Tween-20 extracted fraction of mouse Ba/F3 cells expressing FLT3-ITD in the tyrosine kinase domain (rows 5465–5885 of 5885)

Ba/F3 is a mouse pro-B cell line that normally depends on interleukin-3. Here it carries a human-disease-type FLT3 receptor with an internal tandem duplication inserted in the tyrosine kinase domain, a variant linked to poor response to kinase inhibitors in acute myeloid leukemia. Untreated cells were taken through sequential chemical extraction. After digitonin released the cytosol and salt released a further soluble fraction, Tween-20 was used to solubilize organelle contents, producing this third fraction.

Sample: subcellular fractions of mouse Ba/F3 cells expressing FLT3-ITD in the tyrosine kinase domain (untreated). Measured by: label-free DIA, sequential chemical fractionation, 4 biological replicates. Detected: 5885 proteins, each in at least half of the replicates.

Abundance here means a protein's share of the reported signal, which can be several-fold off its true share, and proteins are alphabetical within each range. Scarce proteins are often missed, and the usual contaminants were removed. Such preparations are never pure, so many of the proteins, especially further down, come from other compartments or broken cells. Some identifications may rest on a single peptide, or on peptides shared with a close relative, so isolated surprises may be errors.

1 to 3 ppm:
2610301B20Rik
4930407I10Rik
A630001G21Rik (RIKEN cDNA A630001G21 gene)
Abcb8 (Mitochondrial potassium channel ATP-binding subunit): usual location: mitochondrion
Abhd15 (Protein ABHD15): usual location: secreted
Actr3b (Actin-related protein 3B): usual location: cytoplasm and cytoskeleton
Actr8 (Actin-related protein 8): usual location: nucleus and chromosome
Akr1b8 (Aldose reductase-related protein 2): usual location: cytoplasm
Akt3 (RAC-gamma serine/threonine-protein kinase): usual location: nucleus and cytoplasm
Alg3 (Dol-P-Man:Man(5)GlcNAc(2)-PP-Dol alpha-1,3-mannosyltransferase): usual location: endoplasmic reticulum
Alg8 (Dolichyl pyrophosphate Glc1Man9GlcNAc2 alpha-1,3-glucosyltransferase): usual location: endoplasmic reticulum
Anapc10 (Anaphase-promoting complex subunit 10)
Ankrd52 (Serine/threonine-protein phosphatase 6 regulatory ankyrin repeat subunit C)
Aoah (Acyloxyacyl hydrolase): usual location: secreted and cytoplasmic vesicle
Ap4s1 (AP-4 complex subunit sigma-1): usual location: Golgi
Ap5m1 (AP-5 complex subunit mu-1): usual location: cytoplasm and cytosol
Apobec3 (DNA dC->dU-editing enzyme APOBEC-3): usual location: cytoplasm
Arhgap27 (Rho GTPase-activating protein 27): usual location: cytoplasm and membrane
Arl11 (ADP-ribosylation factor-like protein 11)
Atad2 (ATPase family AAA domain-containing protein 2): usual location: nucleus
Atg2a (Autophagy-related protein 2 homolog A): usual location: preautophagosomal structure membrane and lipid droplet
B4galt7 (Beta-1,4-galactosyltransferase 7): usual location: Golgi
Baz1a (Bromodomain adjacent to zinc finger domain protein 1A): usual location: nucleus
Bbx (HMG box transcription factor BBX): usual location: nucleus
Bms1
Casd1 (N-acetylneuraminate (7)9-O-acetyltransferase): usual location: Golgi
Ccdc126 (Coiled-coil domain-containing protein 126): usual location: secreted
Ccdc174 (Coiled-coil domain-containing protein 174): usual location: nucleus
Ccdc91 (Coiled-coil domain-containing protein 91): usual location: membrane and Golgi
Chd3
Chm (Rab proteins geranylgeranyltransferase component A 1): usual location: cytoplasm and cytosol
Cnot6 (CCR4-NOT transcription complex subunit 6): usual location: cytoplasm and nucleus
Cradd (Death domain-containing protein CRADD): usual location: cytoplasm and nucleus
Cript (Cysteine-rich PDZ-binding protein): usual location: cytoplasm and synapse
Crtc3 (CREB-regulated transcription coactivator 3): usual location: nucleus and cytoplasm
Cry1 (Cryptochrome-1): usual location: cytoplasm and nucleus
Ctdspl2 (CTD small phosphatase-like protein 2)
Dctd (Deoxycytidylate deaminase)
Dcun1d3 (DCN1-like protein 3): usual location: cell membrane and cytoplasm
Ddx55 (ATP-dependent RNA helicase DDX55): usual location: nucleus and nucleoplasm
Dennd2d (DENN domain-containing protein 2D): usual location: cytoplasm
Dennd4a
Dennd6a (Protein DENND6A): usual location: recycling endosome and cytoplasm
Depdc7 (DEP domain-containing protein 7)
Dgka (Diacylglycerol kinase alpha): usual location: cytoplasm and cytosol
Dmxl2 (DmX-like protein 2): usual location: cytoplasmic vesicle and secretory vesicle
Dock11 (Dedicator of cytokinesis protein 11)
Dph7 (Diphthine methyltransferase)
Drosha (Ribonuclease 3): usual location: nucleus and nucleolus
Dtl (Denticleless protein homolog): usual location: nucleus and cytoplasm
Dusp12 (Dual specificity protein phosphatase 12): usual location: nucleus and cytoplasm
Ehbp1 (EH domain-binding protein 1): usual location: cytoplasm and membrane
Elovl5 (Very long chain fatty acid elongase 5): usual location: endoplasmic reticulum and cell projection
Epsti1 (Epithelial-stromal interaction protein 1)
Espn (Espin): usual location: cytoplasm and cytoskeleton
Esrra (Steroid hormone receptor ERR1): usual location: nucleus and cytoplasm
Fig4 (Polyphosphoinositide phosphatase): usual location: endosome membrane
Flvcr1 (Choline/ethanolamine transporter FLVCR1): usual location: cell membrane and mitochondrion
Fosb (Protein FosB): usual location: nucleus
Fuk
Fyco1 (FYVE and coiled-coil domain-containing protein 1): usual location: cytoplasmic vesicle and autophagosome
Gatd1 (Glutamine amidotransferase-like class 1 domain-containing protein 1): usual location: secreted and early endosome
Gemin6 (Gem-associated protein 6): usual location: nucleus and nucleoplasm
Gga1 (ADP-ribosylation factor-binding protein GGA1): usual location: Golgi and endosome membrane
Gkn1 (Gastrokine-1): usual location: secreted and cytoplasmic granule
Glb1l (Beta-galactosidase-1-like protein): usual location: secreted
Gm5478
Gmfg (Glia maturation factor gamma)
Gorasp1 (Golgi reassembly-stacking protein 1): usual location: Golgi
Gpatch4 (G patch domain-containing protein 4)
Gpr89a
Gtf2h1 (General transcription factor IIH subunit 1): usual location: nucleus
Haus2 (HAUS augmin-like complex subunit 2): usual location: cytoplasm and cytoskeleton
Hbp1 (HMG box-containing protein 1): usual location: nucleus
Hmg20b (SWI/SNF-related matrix-associated actin-dependent regulator of chromatin subfamily E member 1-related): usual location: nucleus and chromosome
Ikbkb (Inhibitor of nuclear factor kappa-B kinase subunit beta): usual location: cytoplasm and nucleus
Ing1 (Inhibitor of growth protein 1): usual location: nucleus
Ing4 (Inhibitor of growth protein 4): usual location: nucleus
Ino80c (INO80 complex subunit C): usual location: nucleus
Inpp5a (Inositol polyphosphate-5-phosphatase A): usual location: cell membrane and cell projection
Ipo11 (Importin-11): usual location: cytoplasm and nucleus
Ireb2 (Iron-responsive element-binding protein 2): usual location: cytoplasm
Isg20 (Interferon-stimulated gene 20 kDa protein): usual location: nucleus and nucleolus
Kansl3 (KAT8 regulatory NSL complex subunit 3): usual location: nucleus and mitochondrion
Kat8 (Histone acetyltransferase KAT8): usual location: nucleus and chromosome
Katnb1 (Katanin p80 WD40 repeat-containing subunit B1): usual location: cytoplasm and cytoskeleton
Kcmf1 (E3 ubiquitin-protein ligase KCMF1): usual location: cytoplasm and late endosome
Kcna3 (Potassium voltage-gated channel subfamily A member 3): usual location: cell membrane
Kcnk5
Kctd1 (BTB/POZ domain-containing protein KCTD1): usual location: nucleus
Kctd10 (BTB/POZ domain-containing adapter for CUL3-mediated RhoA degradation protein 3): usual location: nucleus
Kif1bp
Klf13 (Krueppel-like factor 13): usual location: nucleus
Kmt5c (Histone-lysine N-methyltransferase KMT5C): usual location: nucleus and chromosome
Kptn (KICSTOR complex protein kaptin): usual location: lysosome and cell projection
Kri1 (Protein KRI1 homolog)
Lat (Linker for activation of T-cells family member 1): usual location: cell membrane
Lcmt2 (tRNA wybutosine-synthesizing protein 4)
Lgals3 (Galectin-3): usual location: cytoplasm and nucleus
Lin9 (Protein lin-9 homolog): usual location: nucleus and nucleoplasm
Lmo4 (LIM domain transcription factor LMO4)
Lrmda (Leucine-rich melanocyte differentiation-associated protein)
Lrrc8d (Volume-regulated anion channel subunit LRRC8D): usual location: cell membrane and endoplasmic reticulum
Lsm11 (U7 snRNA-associated Sm-like protein LSm11): usual location: nucleus
Ly9 (T-lymphocyte surface antigen Ly-9): usual location: membrane and cell membrane
Lyl1 (Protein lyl-1): usual location: nucleus
Mapk9 (Mitogen-activated protein kinase 9): usual location: cytoplasm and nucleus
Mapkapk3 (MAP kinase-activated protein kinase 3): usual location: nucleus and cytoplasm
Mcrip2 (MAPK regulated corepressor interacting protein 2): usual location: cytoplasm and stress granule
Mcu (Calcium uniporter protein, mitochondrial): usual location: mitochondrion
Med7 (Mediator of RNA polymerase II transcription subunit 7): usual location: nucleus
Mettl5 (rRNA N(6)-adenosine-methyltransferase METTL5): usual location: nucleus and presynapse
Mfn2 (Mitofusin-2): usual location: mitochondrion
Mgat5 (Alpha-1,6-mannosylglycoprotein 6-beta-N-acetylglucosaminyltransferase A): usual location: Golgi and perikaryon
Mitd1 (MIT domain-containing protein 1): usual location: late endosome membrane and midbody
Mlx (Max-like protein X): usual location: cytoplasm and nucleus
Mmtag2 (Multiple myeloma tumor-associated protein 2 homolog)
Mrm2 (rRNA methyltransferase 2, mitochondrial): usual location: mitochondrion
Mrps18c (Small ribosomal subunit protein bS18m): usual location: mitochondrion
Mthfsd (Methenyltetrahydrofolate synthase domain-containing protein)
Mtnd1 (NADH-ubiquinone oxidoreductase chain 1): usual location: mitochondrion
Nckipsd (NCK-interacting protein with SH3 domain): usual location: nucleus
Ndufb6 (NADH dehydrogenase [ubiquinone] 1 beta subcomplex subunit 6): usual location: mitochondrion
Ndufc2 (NADH dehydrogenase [ubiquinone] 1 subunit C2): usual location: mitochondrion
Nfatc3 (Nuclear factor of activated T-cells, cytoplasmic 3): usual location: cytoplasm and nucleus
Nfe2 (Transcription factor NF-E2 45 kDa subunit): usual location: nucleus and pml body
Ninj1 (Ninjurin-1): usual location: cell membrane and synaptic cell membrane
Nol11 (Nucleolar protein 11): usual location: nucleus and nucleolus
Nprl3 (GATOR1 complex protein NPRL3): usual location: lysosome
Nrip1 (Nuclear receptor-interacting protein 1): usual location: nucleus
Nsa2 (Ribosome biogenesis protein NSA2 homolog): usual location: nucleus and nucleolus
Nsmce3 (Non-structural maintenance of chromosomes element 3 homolog): usual location: cytoplasm and nucleus
Nthl1 (Endonuclease III-like protein 1): usual location: nucleus and mitochondrion
Ntng2 (Netrin-G2): usual location: cell membrane
Ocrl (Inositol polyphosphate 5-phosphatase OCRL): usual location: cytoplasmic vesicle and phagosome membrane
Ogfr (Opioid growth factor receptor): usual location: cytoplasm and nucleus
Orai2 (Protein orai-2): usual location: cell membrane
Orc3 (Origin recognition complex subunit 3): usual location: nucleus and chromosome
Ormdl2 (ORM1-like protein 2): usual location: endoplasmic reticulum
Otud7b (OTU domain-containing protein 7B): usual location: cytoplasm and nucleus
Parp4 (Protein mono-ADP-ribosyltransferase PARP4): usual location: cytoplasm and nucleus
Pbx3 (Pre-B-cell leukemia transcription factor 3): usual location: nucleus
Pcgf6 (Polycomb group RING finger protein 6): usual location: nucleus
Pdcd7 (Programmed cell death protein 7): usual location: nucleus
Pdf (Peptide deformylase, mitochondrial): usual location: mitochondrion
Pex3 (Peroxisomal biogenesis factor 3): usual location: peroxisome
Phc3 (Polyhomeotic-like protein 3): usual location: nucleus
Pigp (Phosphatidylinositol N-acetylglucosaminyltransferase subunit P): usual location: membrane
Pikfyve (1-phosphatidylinositol 3-phosphate 5-kinase): usual location: endosome membrane and early endosome membrane
Pkp1 (Plakophilin-1): usual location: nucleus and cytoplasm
Plekha8 (Pleckstrin homology domain-containing family A member 8): usual location: Golgi and membrane
Plekhm1 (Pleckstrin homology domain-containing family M member 1): usual location: autolysosome membrane and endosome membrane
Pmm1 (Phosphomannomutase 1): usual location: cytoplasm
Pnpla6 (Patatin-like phospholipase domain-containing protein 6): usual location: endoplasmic reticulum
Polr3h (DNA-directed RNA polymerase III subunit RPC8): usual location: nucleus
Pom121 (Nuclear envelope pore membrane protein POM 121): usual location: nucleus and nuclear pore complex
Pphln1 (Periphilin-1): usual location: nucleus and cytoplasm
Ppp1r9b (Neurabin-2): usual location: cytoplasm and cytoskeleton
Ppp6r2 (Serine/threonine-protein phosphatase 6 regulatory subunit 2): usual location: cytoplasm
Prkag1 (5'-AMP-activated protein kinase subunit gamma-1)
Ptdss2 (Phosphatidylserine synthase 2): usual location: endoplasmic reticulum and membrane
Rab19 (Ras-related protein Rab-19): usual location: cell membrane
Rabep1 (Rab GTPase-binding effector protein 1): usual location: cytoplasm and early endosome
Rabggtb (Geranylgeranyl transferase type-2 subunit beta)
Rbbp9 (Serine hydrolase RBBP9)
Rbsn (Rabenosyn-5): usual location: cell membrane and early endosome membrane
Rcor3 (REST corepressor 3): usual location: nucleus
Rgl2 (Ral guanine nucleotide dissociation stimulator-like 2)
Rgs3 (Regulator of G-protein signaling 3): usual location: cytoplasm and cell membrane
Rhoh (Rho-related GTP-binding protein RhoH): usual location: cytoplasm and cell membrane
Rnf169 (E3 ubiquitin-protein ligase RNF169): usual location: chromosome and nucleus
Rnf187 (E3 ubiquitin-protein ligase RNF187): usual location: cytoplasm and nucleus
Rps6kb1 (Ribosomal protein S6 kinase beta-1): usual location: cytoplasm and synapse
Rrp8 (Ribosomal RNA-processing protein 8): usual location: nucleus and nucleolus
S100a1 (Protein S100-A1): usual location: cytoplasm and sarcoplasmic reticulum
Samd1 (Sterile alpha motif domain-containing protein 1): usual location: nucleus and chromosome
Selenoo (Protein adenylyltransferase SelO, mitochondrial): usual location: mitochondrion
Sgf29 (SAGA-associated factor 29): usual location: nucleus
Shcbp1 (SHC SH2 domain-binding protein 1): usual location: midbody and cytoplasm
Sin3b (Paired amphipathic helix protein Sin3b): usual location: nucleus
Ska1 (SKA complex subunit 1): usual location: cytoplasm and cytoskeleton
Slc12a4 (Solute carrier family 12 member 4): usual location: cell membrane
Slc1a3 (Excitatory amino acid transporter 1): usual location: cell membrane
Slc23a2 (Solute carrier family 23 member 2): usual location: cell membrane
Slc25a51 (Mitochondrial nicotinamide adenine dinucleotide transporter SLC25A51): usual location: mitochondrion
Slc26a2 (Sulfate transporter): usual location: cell membrane and apical cell membrane
Slc35b1 (Solute carrier family 35 member B1): usual location: endoplasmic reticulum
Slc35c2 (Solute carrier family 35 member C2): usual location: Golgi and endoplasmic reticulum
Slc38a10 (Solute carrier family 38 member 10): usual location: membrane
Slc43a3 (Equilibrative nucleobase transporter 1): usual location: basolateral cell membrane
Snx20 (Sorting nexin-20): usual location: early endosome membrane and cell membrane
Snx33 (Sorting nexin-33): usual location: cytoplasm and cytosol
Spp2 (Secreted phosphoprotein 24): usual location: secreted
Sppl2b (Signal peptide peptidase-like 2B): usual location: cell membrane and Golgi
Spred2 (Sprouty-related, EVH1 domain-containing protein 2): usual location: cell membrane and cytoplasmic vesicle
St6gal1 (Beta-galactoside alpha-2,6-sialyltransferase 1): usual location: Golgi and secreted
Stk17b (Serine/threonine-protein kinase 17B): usual location: nucleus and cell membrane
Stk39 (STE20/SPS1-related proline-alanine-rich protein kinase): usual location: cytoplasm and nucleus
Stn1 (CST complex subunit STN1): usual location: nucleus and chromosome
Strada (STE20-related kinase adapter protein alpha): usual location: nucleus and cytoplasm
Suds3 (Sin3 histone deacetylase corepressor complex component SDS3): usual location: nucleus
Tada2b
Taf1 (Transcription initiation factor TFIID subunit 1): usual location: nucleus
Taf2 (Transcription initiation factor TFIID subunit 2): usual location: nucleus
Tango2 (Transport and Golgi organization 2 homolog): usual location: cytoplasm and mitochondrion
Taok2 (Serine/threonine-protein kinase TAO2): usual location: cytoplasmic vesicle membrane and cytoplasm
Tbc1d13 (TBC1 domain family member 13): usual location: membrane and cytoplasm
Tbpl1 (TATA box-binding protein-like 1): usual location: cytoplasm and nucleus
Tcp11l2 (T-complex protein 11-like protein 2): usual location: cytoplasm and cytoskeleton
Tefm (Transcription elongation factor, mitochondrial): usual location: mitochondrion
Tex30 (Testis-expressed protein 30)
Tgoln1 (Trans-Golgi network integral membrane protein 1): usual location: cell membrane and Golgi
Tk2 (Thymidine kinase 2, mitochondrial): usual location: mitochondrion
Tlk1 (Serine/threonine-protein kinase tousled-like 1): usual location: nucleus
Tm2d2 (TM2 domain-containing protein 2): usual location: membrane
Tmem51 (Transmembrane protein 51): usual location: membrane
Tmppe
Tnrc6b (Trinucleotide repeat-containing gene 6B protein): usual location: cytoplasm and p-body
Tpmt (Thiopurine S-methyltransferase): usual location: cytoplasm
Traf3ip1 (TRAF3-interacting protein 1): usual location: cytoplasm and cytoskeleton
Trdmt1 (tRNA (cytosine(38)-C(5))-methyltransferase): usual location: cytoplasm
Trim11 (E3 ubiquitin-protein ligase TRIM11): usual location: cytoplasm and nucleus
Trip4 (Activating signal cointegrator 1): usual location: nucleus and cytoplasm
Trmt2b (tRNA (uracil-5-)-methyltransferase homolog B): usual location: mitochondrion
Troap (Tastin): usual location: cytoplasm
Ttc4 (Tetratricopeptide repeat protein 4): usual location: nucleus and nucleoplasm
Tti2 (TELO2-interacting protein 2)
Ubac1 (Ubiquitin-associated domain-containing protein 1): usual location: cytoplasm
Ubl7 (Ubiquitin-like protein 7)
Upf2 (Regulator of nonsense transcripts 2): usual location: cytoplasm and perinuclear region
Upf3b
Uprt (Uracil phosphoribosyltransferase homolog): usual location: cytoplasm and nucleus
Usb1 (U6 snRNA phosphodiesterase 1): usual location: nucleus
Usp11 (Ubiquitin carboxyl-terminal hydrolase 11): usual location: nucleus and cytoplasm
Usp3 (Ubiquitin carboxyl-terminal hydrolase 3): usual location: nucleus and cytoplasm
Usp38 (Ubiquitin carboxyl-terminal hydrolase 38): usual location: cytoplasm and nucleus
Utp4 (U3 small nucleolar RNA-associated protein 4 homolog): usual location: nucleus and nucleolus
Utp6 (U3 small nucleolar RNA-associated protein 6 homolog): usual location: nucleus and nucleolus
Vhl (von Hippel-Lindau disease tumor suppressor): usual location: cytoplasm and cell membrane
Wdfy3 (WD repeat and FYVE domain-containing protein 3): usual location: nucleus and cytoplasm
Wdr59 (GATOR2 complex protein WDR59): usual location: lysosome
Wrn (Bifunctional 3'-5' exonuclease/ATP-dependent helicase WRN): usual location: nucleus and nucleolus
Xylt2 (Xylosyltransferase 2): usual location: Golgi and secreted
Zbtb1 (Zinc finger and BTB domain-containing protein 1): usual location: nucleus and nucleoplasm
Zbtb14 (Zinc finger and BTB domain-containing protein 14): usual location: nucleus
Zbtb7b (Zinc finger and BTB domain-containing protein 7B): usual location: nucleus
Zc3h7b
Zfp217
Zfp654
Znf131 (Zinc finger protein 131): usual location: nucleus
Znf24 (Zinc finger protein 24): usual location: nucleus
Znf507 (Zinc finger protein 507): usual location: nucleus
Znf787 (Zinc finger protein 787): usual location: nucleus
Zwilch (Protein zwilch homolog): usual location: chromosome and centromere

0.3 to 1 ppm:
Abhd13 (Protein ABHD13): usual location: membrane
Abhd14a (Protein ABHD14A): usual location: cytoplasm and membrane
Actr6 (Actin-related protein 6): usual location: cytoplasm and cytoskeleton
Adcy7 (Adenylate cyclase type 7): usual location: membrane
Aff1 (AF4/FMR2 family member 1): usual location: nucleus
Ambra1 (Activating molecule in BECN1-regulated autophagy protein 1): usual location: endoplasmic reticulum and cytoplasm
Ap4b1 (AP-4 complex subunit beta-1): usual location: Golgi
Ap4e1 (AP-4 complex subunit epsilon-1): usual location: Golgi
Atg16l1 (Autophagy-related protein 16-1): usual location: cytoplasm and preautophagosomal structure membrane
Baz2a (Bromodomain adjacent to zinc finger domain protein 2A): usual location: nucleus and nucleolus
Brat1 (Integrator complex assembly factor BRAT1): usual location: nucleus and cytoplasm
Casc3 (Protein CASC3): usual location: cytoplasm and perinuclear region
Cd180 (CD180 antigen): usual location: cell membrane
Cdk19 (Cyclin-dependent kinase 19): usual location: cytoplasm and perinuclear region
Cdkn2c (Cyclin-dependent kinase 4 inhibitor C)
Cenpc (Centromere protein C): usual location: nucleus and chromosome
Chfr (E3 ubiquitin-protein ligase CHFR): usual location: nucleus and pml body
Chst11 (Carbohydrate sulfotransferase 11): usual location: Golgi
Cox7a2l
Cox7b (Cytochrome c oxidase subunit 7B, mitochondrial): usual location: mitochondrion
Csf1 (Macrophage colony-stimulating factor 1): usual location: cell membrane and secreted
Cyhr1
Ddx11 (ATP-dependent DNA helicase DDX11): usual location: nucleus and nucleolus
Ddx52 (Probable ATP-dependent RNA helicase DDX52): usual location: nucleus and nucleolus
Ddx54 (ATP-dependent RNA helicase DDX54): usual location: nucleus and nucleolus
Ddx59 (Probable ATP-dependent RNA helicase DDX59): usual location: cytoplasm and nucleus
Dhrs11 (Dehydrogenase/reductase SDR family member 11): usual location: secreted
Dicer1 (Endoribonuclease Dicer): usual location: cytoplasm
Dnase1l1 (Deoxyribonuclease-1-like 1): usual location: endoplasmic reticulum
Dop1a (Protein DOP1A): usual location: Golgi
Entpd7 (Ectonucleoside triphosphate diphosphohydrolase 7): usual location: cytoplasmic vesicle membrane
Ercc3 (General transcription and DNA repair factor IIH helicase/translocase subunit XPB): usual location: nucleus
Exd2 (Exonuclease 3'-5' domain-containing protein 2): usual location: mitochondrion and nucleus
Fam8a1
Fam98c
Fancf (Fanconi anemia group F protein): usual location: nucleus
Fbxl18
Fbxo4 (F-box only protein 4): usual location: cytoplasm
Fbxo5 (F-box only protein 5): usual location: nucleus and cytoplasm
G6pc3 (Glucose-6-phosphatase 3): usual location: endoplasmic reticulum
Gdpgp1 (GDP-D-glucose phosphorylase 1): usual location: cytoplasm
Gemin7 (Gem-associated protein 7): usual location: nucleus and nucleoplasm
Glce (D-glucuronyl C5-epimerase): usual location: Golgi
Gle1 (mRNA export factor GLE1): usual location: nucleus and cytoplasm
Gnptab (N-acetylglucosamine-1-phosphotransferase subunits alpha/beta): usual location: Golgi
Gpcpd1 (Glycerophosphocholine phosphodiesterase GPCPD1): usual location: cytoplasm and cytosol
Grm1 (Metabotropic glutamate receptor 1): usual location: cell membrane and postsynaptic cell membrane
Heatr6 (HEAT repeat-containing protein 6)
Hjurp (Holliday junction recognition protein): usual location: nucleus and nucleolus
Hps6 (BLOC-2 complex member HPS6): usual location: microsome membrane and cytoplasm
Hus1 (Checkpoint protein HUS1): usual location: nucleus and cytoplasm
Imp4 (U3 small nucleolar ribonucleoprotein protein IMP4): usual location: nucleus and nucleolus
Kat5 (Histone acetyltransferase KAT5): usual location: nucleus and chromosome
Katna1 (Katanin p60 ATPase-containing subunit A1): usual location: cytoplasm and midbody
Kcnq5 (Potassium voltage-gated channel subfamily KQT member 5): usual location: cell membrane
Kif18a (Kinesin-like protein KIF18A): usual location: cell projection and ruffle
Kifc1 (Kinesin-like protein KIFC1): usual location: nucleus and cytoplasm
Kntc1 (Kinetochore-associated protein 1): usual location: cytoplasm and nucleus
Leprot (Leptin receptor gene-related protein): usual location: Golgi and endosome membrane
Lrrc14 (Leucine-rich repeat-containing protein 14): usual location: cytoplasm
Lrrc41 (Leucine-rich repeat-containing protein 41)
Lrrc58 (Leucine-rich repeat-containing protein 58)
Maco1 (Macoilin): usual location: rough endoplasmic reticulum membrane and nucleus
Map1a (Microtubule-associated protein 1A): usual location: cytoplasm and cytoskeleton
Med12 (Mediator of RNA polymerase II transcription subunit 12): usual location: nucleus
Med31 (Mediator of RNA polymerase II transcription subunit 31): usual location: nucleus
Mier3 (Mesoderm induction early response protein 3): usual location: nucleus
Mr1 (Major histocompatibility complex class I-related protein 1): usual location: cell membrane and endoplasmic reticulum
Msl3 (MSL complex subunit 3): usual location: nucleus
Mul1 (Mitochondrial ubiquitin ligase activator of NFKB 1): usual location: mitochondrion and peroxisome
Myo18a (Unconventional myosin-XVIIIa): usual location: Golgi and cytoplasm
N4bp2l2 (NEDD4-binding protein 2-like 2)
N4bp3 (NEDD4-binding protein 3): usual location: cytoplasmic vesicle and cell projection
Naf1 (H/ACA ribonucleoprotein complex non-core subunit NAF1): usual location: cytoplasm and nucleus
Ncoa1 (Nuclear receptor coactivator 1): usual location: nucleus
Ndst2 (Bifunctional heparan sulfate N-deacetylase/N-sulfotransferase 2): usual location: Golgi
Neil3 (Endonuclease 8-like 3): usual location: nucleus and chromosome
Neu3 (Sialidase-3): usual location: cell membrane and membrane
Npnt (Nephronectin): usual location: secreted and extracellular space
Nudt22 (Uridine diphosphate glucose pyrophosphatase NUDT22)
Parp16 (Protein mono-ADP-ribosyltransferase PARP16): usual location: endoplasmic reticulum
Patz1 (POZ (BTB) and AT hook-containing zinc finger 1): usual location: nucleus
Pear1 (Platelet endothelial aggregation receptor 1): usual location: cell membrane and cell projection
Pex11g (Peroxisomal membrane protein 11C): usual location: peroxisome
Pgpep1 (Pyroglutamyl-peptidase 1): usual location: cytoplasm
Phf12 (PHD finger protein 12): usual location: nucleus
Phka2 (Phosphorylase b kinase regulatory subunit alpha, liver isoform): usual location: cell membrane
Polm (DNA-directed DNA/RNA polymerase mu): usual location: nucleus
Pop5 (Ribonuclease P/MRP protein subunit POP5): usual location: nucleus and nucleolus
Ppef2 (Serine/threonine-protein phosphatase with EF-hands 2)
Ppm1h (Protein phosphatase 1H): usual location: nucleus and cytoplasm
Pqlc3
Prmt9 (Protein arginine N-methyltransferase 9): usual location: cytoplasm
Prr12 (Proline-rich protein 12): usual location: nucleus and postsynaptic density
Rb1cc1 (RB1-inducible coiled-coil protein 1): usual location: nucleus and cytoplasm
Rfx7 (DNA-binding protein RFX7): usual location: nucleus
Rgl1 (Ral guanine nucleotide dissociation stimulator-like 1)
Rlf
Rnf138 (E3 ubiquitin-protein ligase RNF138): usual location: chromosome
Rpgr (X-linked retinitis pigmentosa GTPase regulator): usual location: Golgi and cytoplasm
Rraga (Ras-related GTP-binding protein A): usual location: cytoplasm and nucleus
Runx2 (Runt-related transcription factor 2): usual location: nucleus and cytoplasm
Sass6 (Spindle assembly abnormal protein 6 homolog): usual location: cytoplasm and cytoskeleton
Sema4a (Semaphorin-4A): usual location: cell membrane
Serpinb9
Setx (Probable helicase senataxin): usual location: nucleus and nucleoplasm
Sgk3 (Serine/threonine-protein kinase Sgk3): usual location: cytoplasmic vesicle and early endosome
Sgo2
Shank3 (SH3 and multiple ankyrin repeat domains protein 3): usual location: cytoplasm and synapse
Shkbp1 (SH3KBP1-binding protein 1): usual location: lysosome
Slc33a1 (Acetyl-coenzyme A transporter 1): usual location: endoplasmic reticulum
Slc37a4
Slc48a1 (Heme transporter HRG1): usual location: endosome membrane and lysosome
Slfn5 (Schlafen family member 5)
Smg5 (Nonsense-mediated mRNA decay factor SMG5): usual location: cytoplasm and nucleus
Smim8 (Small integral membrane protein 8): usual location: membrane
Snrnp35 (U11/U12 small nuclear ribonucleoprotein 35 kDa protein): usual location: nucleus
Snx30 (Sorting nexin-30): usual location: early endosome membrane
Srf (Serum response factor): usual location: nucleus
Srxn1 (Sulfiredoxin-1): usual location: cytoplasm
Ssr2 (Translocon-associated protein subunit beta): usual location: endoplasmic reticulum
Stard5 (StAR-related lipid transfer protein 5)
Tax1bp3 (Tax1-binding protein 3): usual location: cytoplasm and nucleus
Tbc1d14 (TBC1 domain family member 14): usual location: Golgi
Tctn3 (Tectonic-3): usual location: membrane
Terf2 (Telomeric repeat-binding factor 2): usual location: nucleus and chromosome
Tfcp2 (Alpha-globin transcription factor CP2): usual location: nucleus
Tgfbrap1 (Transforming growth factor-beta receptor-associated protein 1): usual location: cytoplasm and early endosome
Tinf2 (TERF1-interacting nuclear factor 2): usual location: nucleus and chromosome
Tmem161a (Transmembrane protein 161A): usual location: membrane
Tmem40 (Transmembrane protein 40): usual location: membrane
Topors (E3 ubiquitin-protein ligase Topors): usual location: nucleus and pml body
Tor4a (Torsin-4A): usual location: membrane
Traf7 (E3 ubiquitin-protein ligase TRAF7): usual location: cytoplasmic vesicle and cytoplasm
Trerf1 (Transcriptional-regulating factor 1): usual location: nucleus
Trex1 (Three-prime repair exonuclease 1): usual location: nucleus and cytoplasm
Tsc1 (Hamartin): usual location: lysosome and cytoplasm
Tspan4 (Tetraspanin-4): usual location: membrane
Ttc17 (Tetratricopeptide repeat protein 17): usual location: cytoplasm and cell membrane
Tut1 (Speckle targeted PIP5K1A-regulated poly(A) polymerase): usual location: nucleus and nucleolus
Ube2d1 (Ubiquitin-conjugating enzyme E2 D1): usual location: cytoplasm
Ube2h (Ubiquitin-conjugating enzyme E2 H)
Ubr3 (E3 ubiquitin-protein ligase UBR3): usual location: membrane
Vcpkmt (Protein N-lysine methyltransferase METTL21D): usual location: cytoplasm
Wdr62 (WD repeat-containing protein 62): usual location: nucleus and cytoplasm
Zdhhc21 (Palmitoyltransferase ZDHHC21): usual location: Golgi and cell membrane
Zfp407
Zfp644
Zfp871
Zfyve21 (Zinc finger FYVE domain-containing protein 21): usual location: cell junction and focal adhesion
Zfyve26 (Zinc finger FYVE domain-containing protein 26): usual location: cytoplasm and cytoskeleton
Zgrf1 (5'-3' DNA helicase ZGRF1): usual location: nucleus
Znf668 (Zinc finger protein 668): usual location: nucleus
Znhit2 (Zinc finger HIT domain-containing protein 2)

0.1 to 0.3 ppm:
Arid5a (AT-rich interactive domain-containing protein 5A): usual location: nucleus
Cep76 (Centrosomal protein of 76 kDa): usual location: cytoplasm and cytoskeleton
Fbxl8 (F-box/LRR-repeat protein 8)
Hist1h2ak
Kif1c (Kinesin-like protein KIF1C): usual location: cytoplasm and cytoskeleton
Pop7 (Ribonuclease P protein subunit p20): usual location: nucleus and nucleolus
Rhoq (Rho-related GTP-binding protein RhoQ): usual location: cytoplasm and cell membrane
Rpap2 (Putative RNA polymerase II subunit B1 CTD phosphatase Rpap2): usual location: cytoplasm and nucleus
Samd4b (Protein Smaug homolog 2): usual location: cytoplasm and nucleus
Secisbp2 (Selenocysteine insertion sequence-binding protein 2): usual location: cytoplasm and nucleus
Yif1a (Protein YIF1A): usual location: endoplasmic reticulum and Golgi
Znf8 (Zinc finger protein 8): usual location: nucleus

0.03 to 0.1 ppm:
Rel (Proto-oncogene c-Rel): usual location: nucleus